CELE_T16G1.6 – CHK kinase-like domain-containing protein in Caenorhabditis elegans

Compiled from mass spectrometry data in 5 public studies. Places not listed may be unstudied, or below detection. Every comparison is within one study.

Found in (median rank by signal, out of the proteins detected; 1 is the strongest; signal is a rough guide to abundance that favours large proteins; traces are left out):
* young adult  rank 1600 of 4900 (1 study)
* whole animal  rank 1600 of 4300 (1 study)
* whole organism  rank 2300 of 5300 (1 study)

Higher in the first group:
* UV-B (60 mJ/cm2, 6 h) vs mock treatment — whole L1 larvae of Caenorhabditis elegans lin-52(n771) mutants — 1.8-fold (n=5)
* adult day 12 vs adult day 2, both control RNAi — whole adult Caenorhabditis elegans worms fed E. coli HT115 — 36-fold (n=5)